PA14_70920 (Putative major facilitator family transporter) in Pseudomonas aeruginosa

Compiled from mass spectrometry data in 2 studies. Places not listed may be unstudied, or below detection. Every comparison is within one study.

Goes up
• nutrient-replete growth vs 48 h nitrogen starvation — Pseudomonas aeruginosa UCBPP-PA14 cells in MOPS minimal medium — 12x (n=4)

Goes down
• 6 h vs 1 h of growth — Pseudomonas aeruginosa PA14 liquid cultures — 1.6x (n=4)
• 10 h vs 1 h of growth — Pseudomonas aeruginosa PA14 liquid cultures — 1.9x (n=4)